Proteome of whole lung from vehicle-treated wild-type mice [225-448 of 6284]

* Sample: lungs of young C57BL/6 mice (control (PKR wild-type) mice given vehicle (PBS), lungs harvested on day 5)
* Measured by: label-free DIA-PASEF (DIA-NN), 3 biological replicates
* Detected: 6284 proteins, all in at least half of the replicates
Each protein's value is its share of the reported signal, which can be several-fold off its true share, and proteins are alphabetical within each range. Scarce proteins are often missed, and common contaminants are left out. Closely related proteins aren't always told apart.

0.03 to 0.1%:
* Ace – Angiotensin-converting enzyme
* Acly – ATP-citrate synthase
* Acot9 – Acyl-coenzyme A thioesterase 9, mitochondrial
* Actn1 – Alpha-actinin-1
* Adgre5 – Adhesion G protein-coupled receptor E5
* Adk – Adenosine kinase
* Ak2 – Adenylate kinase 2, mitochondrial
* Aldh1a7 – Aldehyde dehydrogenase, cytosolic 1
* Aldh6a1 – Methylmalonate-semialdehyde/malonate-semialdehyde dehydrogenase [acylating], mitochondrial
* Aldh9a1 – 4-trimethylaminobutyraldehyde dehydrogenase
* Anp32a – Acidic leucine-rich nuclear phosphoprotein 32 family member A
* Anxa11 – Annexin A11
* Anxa4 – Annexin A4
* Anxa7 – Annexin A7
* Apex1 – DNA repair nuclease/redox regulator APEX1
* Arcn1 – Coatomer subunit delta
* Arhgap1 – Rho GTPase-activating protein 1
* Arpc3 – Actin-related protein 2/3 complex subunit 3
* Atp5f1c – ATP synthase F(1) complex subunit gamma, mitochondrial
* Atp5mf – ATP synthase F(0) complex subunit f, mitochondrial
* Atp6v1e1 – V-type proton ATPase subunit E 1
* B2m – Beta-2-microglobulin
* C3 – Complement C3
* Ca3 – Carbonic anhydrase 3
* Cab39 – Calcium-binding protein 39
* Calr – Calreticulin
* Cav2 – Caveolin-2
* Cbr1 – Carbonyl reductase [NADPH] 1
* Cbr3 – Carbonyl reductase [NADPH] 3
* Cd36 – Platelet glycoprotein 4
* Cfl1 – Cofilin-1
* Cgn – Cingulin
* Clic1 – Chloride intracellular channel protein 1
* Clic3 – Chloride intracellular channel protein 3
* Clic5 – Chloride intracellular channel protein 5
* Cltb – Clathrin light chain B
* Clu – Clusterin
* Cndp2 – Cytosolic non-specific dipeptidase
* Cnpy2 – Protein canopy homolog 2
* Copb2 – Coatomer subunit beta'
* Coro1a – Coronin-1A
* Coro1b – Coronin-1B
* Cpne1 – Copine-1
* Cstb – Cystatin-B
* Ctnna1 – Catenin alpha-1
* Ctnnd1 – Catenin delta-1
* Cttn – Src substrate cortactin
* Cyb5r3 – NADH-cytochrome b5 reductase 3
* Cyp4b1 – Cytochrome P450 4B1
* Dctn2 – Dynactin subunit 2
* Ddx39b – Spliceosome RNA helicase Ddx39b
* Ddx3x – ATP-dependent RNA helicase DDX3X
* Ddx5 – Probable ATP-dependent RNA helicase DDX5
* Dnm2 – Dynamin-2
* Dync1h1 – Cytoplasmic dynein 1 heavy chain 1
* Dync1i2 – Cytoplasmic dynein 1 intermediate chain 2
* Dynll1 – Dynein light chain 1, cytoplasmic
* Echs1 – Enoyl-CoA hydratase, mitochondrial
* Eef1d – Elongation factor 1-delta
* Eif1/Eif1b – Eukaryotic translation initiation factor 1
* Eif3a – Eukaryotic translation initiation factor 3 subunit A
* Eif3c – Eukaryotic translation initiation factor 3 subunit C
* Eif4a2 – Eukaryotic initiation factor 4A-II
* Epb41l2 – Band 4.1-like protein 2
* Esam – Endothelial cell-selective adhesion molecule
* Esyt1 – Extended synaptotagmin-1
* Etfb – Electron transfer flavoprotein subunit beta
* Fabp4 – Fatty acid-binding protein, adipocyte
* Fabp5 – Fatty acid-binding protein 5
* Fbln1 – Fibulin-1
* Fbln5 – Fibulin-5
* Fgg – Fibrinogen gamma chain
* Fhl1 – Four and a half LIM domains protein 1
* Flnb – Filamin-B
* Fn1 – Fibronectin
* Fth1 – Ferritin heavy chain
* G6pdx – Glucose-6-phosphate 1-dehydrogenase X
* Gdi1 – Rab GDP dissociation inhibitor alpha
* Get3 – ATPase GET3
* Glud1 – Glutamate dehydrogenase 1, mitochondrial
* Glul – Glutamine synthetase
* Gnai2 – Guanine nucleotide-binding protein G(i) subunit alpha-2
* Gnb1 – Guanine nucleotide-binding protein G(I)/G(S)/G(T) subunit beta-1
* Gng5 – Guanine nucleotide-binding protein G(I)/G(S)/G(O) subunit gamma-5
* Got2 – Aspartate aminotransferase, mitochondrial
* Gss – Glutathione synthetase
* Gstm2 – Glutathione S-transferase Mu 2
* Gucy1b1 – Guanylate cyclase soluble subunit beta-1
* Hadha – Trifunctional enzyme subunit alpha, mitochondrial
* Hadhb – Trifunctional enzyme subunit beta, mitochondrial
* Hk1 – Hexokinase-1
* Hmgb1 – High mobility group protein B1
* Hnrnpab – Heterogeneous nuclear ribonucleoprotein A/B
* Hnrnpf – Heterogeneous nuclear ribonucleoprotein F
* Hnrnph3 – Heterogeneous nuclear ribonucleoprotein H3
* Hnrnpl – Heterogeneous nuclear ribonucleoprotein L
* Hnrnpm – Heterogeneous nuclear ribonucleoprotein M
* Hnrnpu – Heterogeneous nuclear ribonucleoprotein U
* Hook2 – Protein Hook homolog 2
* Hspa4l – Heat shock 70 kDa protein 4L
* Hspe1 – 10 kDa heat shock protein, mitochondrial
* Idh1 – Isocitrate dehydrogenase [NADP] cytoplasmic
* Ighg2b – Immunoglobulin heavy constant gamma 2B
* Iqgap1 – Ras GTPase-activating-like protein IQGAP1
* Kctd12 – BTB/POZ domain-containing protein KCTD12
* Kpnb1 – Importin subunit beta-1
* Lama4 – Laminin subunit alpha-4
* Lamc1 – Laminin subunit gamma-1
* Lap3 – Cytosol aminopeptidase
* Ldhb – L-lactate dehydrogenase B chain
* Lgals1 – Galectin-1
* Lmnb1 – Lamin-B1
* Lonp1 – Lon protease homolog, mitochondrial
* Lpp – Lipoma-preferred partner homolog
* Lsm8 – U6 snRNA-associated Sm-like protein LSm8
* Lta4h – Leukotriene A-4 hydrolase
* Matr3 – Matrin-3
* Mb – Myoglobin
* Mcam – Cell surface glycoprotein MUC18
* Me1 – NADP-dependent malic enzyme
* Mprip – Myosin phosphatase Rho-interacting protein
* Mtco2 – Cytochrome c oxidase subunit 2
* Mvp – Major vault protein
* Myh1 – Myosin-1
* Myl4 – Myosin light chain 4
* Myl7 – Myosin regulatory light chain 2, atrial isoform
* Mylk – Myosin light chain kinase, smooth muscle
* Napsa – Napsin-A
* Ncl – Nucleolin
* Nid1 – Nidogen-1
* Nipsnap2 – Protein NipSnap homolog 2
* Nme2 – Nucleoside diphosphate kinase B
* Nt5c – 5'(3')-deoxyribonucleotidase, cytosolic type
* Nucb1 – Nucleobindin-1
* Nucb2 – Nucleobindin-2
* Oat – Ornithine aminotransferase, mitochondrial
* Ogdh – 2-oxoglutarate dehydrogenase complex component E1
* Ogn – Mimecan
* Oxct1 – Succinyl-CoA:3-ketoacid coenzyme A transferase 1, mitochondrial
* Parva – Alpha-parvin
* Pc – Pyruvate carboxylase, mitochondrial
* Pcca – Propionyl-CoA carboxylase alpha chain, mitochondrial
* Pdha1 – Pyruvate dehydrogenase E1 component subunit alpha, somatic form, mitochondrial
* Pdia6 – Protein disulfide-isomerase A6
* Pdlim1 – PDZ and LIM domain protein 1
* Pea15 – Astrocytic phosphoprotein PEA-15
* Pfn1 – Profilin-1
* Pgd – 6-phosphogluconate dehydrogenase, decarboxylating
* Pgrmc1 – Membrane-associated progesterone receptor component 1
* Phb1 – Prohibitin 1
* Phb2 – Prohibitin-2
* Pon3 – Serum paraoxonase/lactonase 3
* Por – NADPH--cytochrome P450 reductase
* Ppib – Peptidyl-prolyl cis-trans isomerase B
* Ppid – Peptidyl-prolyl cis-trans isomerase D
* Ppl – Periplakin
* Prep – Prolyl endopeptidase
* Psma4 – Proteasome subunit alpha type-4
* Psma6 – Proteasome subunit alpha type-6
* Psmb2 – Proteasome subunit beta type-2
* Ptbp1 – Polypyrimidine tract-binding protein 1
* Ptpa – Serine/threonine-protein phosphatase 2A activator
* Pygm – Glycogen phosphorylase, muscle form
* Rab11b – Ras-related protein Rab-11B
* Rab14 – Ras-related protein Rab-14
* Rab1a – Ras-related protein Rab-1A
* Rab7a – Ras-related protein Rab-7a
* Rack1 – Small ribosomal subunit protein RACK1
* Ran – GTP-binding nuclear protein Ran
* Rdx – Radixin
* Rpl12 – Large ribosomal subunit protein uL11
* Rpl15 – Large ribosomal subunit protein eL15
* Rpl27a – Large ribosomal subunit protein uL15
* Rpl31 – Large ribosomal subunit protein eL31
* Rplp2 – Large ribosomal subunit protein P2
* Rps10 – Small ribosomal subunit protein eS10
* Rps15a – Small ribosomal subunit protein uS8
* Rps20 – Small ribosomal subunit protein uS10
* Rps3 – Small ribosomal subunit protein uS3
* Rps4x – Small ribosomal subunit protein eS4
* Rpsa – Small ribosomal subunit protein uS2
* Rtn3 – Reticulon-3
* S100a11 – Protein S100-A11
* Sdha – Succinate dehydrogenase [ubiquinone] flavoprotein subunit, mitochondrial
* Septin2 – Septin-2
* Septin4 – Septin-4
* Septin7 – Septin-7
* Serpina1a – Alpha-1-antitrypsin 1-1
* Serpina1b – Alpha-1-antitrypsin 1-2
* Serpina3k – Serine protease inhibitor A3K
* Set – Protein SET
* Sfpq – Splicing factor, proline- and glutamine-rich
* Sh3bgrl – Adapter Sh3bgrl
* Snx3 – Sorting nexin-3
* Sorbs3 – Vinexin
* Sord – Sorbitol dehydrogenase
* Srsf1 – Serine/arginine-rich splicing factor 1
* Srsf2 – Serine/arginine-rich splicing factor 2
* Srsf7 – Serine/arginine-rich splicing factor 7
* Stip1 – Stress-induced-phosphoprotein 1
* Stx7 – Syntaxin-7
* Tagln – Transgelin
* Tgfb1i1 – Transforming growth factor beta-1-induced transcript 1 protein
* Thbd – Thrombomodulin
* Tjp1 – Tight junction protein 1
* Tmod1 – Tropomodulin-1
* Tmod3 – Tropomodulin-3
* Tmpo – Lamina-associated polypeptide 2, isoforms alpha/zeta
* Tpm2 – Tropomyosin beta chain
* Tpm3-rs7 – Tropomyosin 3, related sequence 7
* Trim28 – Transcription intermediary factor 1-beta
* Ttc38 – Tetratricopeptide repeat protein 38
* Tubb4a – Tubulin beta-4A chain
* Twf1 – Twinfilin-1
* Txndc5 – Thioredoxin domain-containing protein 5
* Txnrd1 – Thioredoxin reductase 1, cytoplasmic
* Ube2l3 – Ubiquitin-conjugating enzyme E2 L3
* Ube2n – Ubiquitin-conjugating enzyme E2 N
* Uqcrc1 – Cytochrome b-c1 complex subunit 1, mitochondrial
* Vat1 – Synaptic vesicle membrane protein VAT-1 homolog
* Vwa5a – von Willebrand factor A domain-containing protein 5A
* Wars1 – Tryptophan--tRNA ligase, cytoplasmic
* Ywhah – 14-3-3 protein eta
* Zyx – Zyxin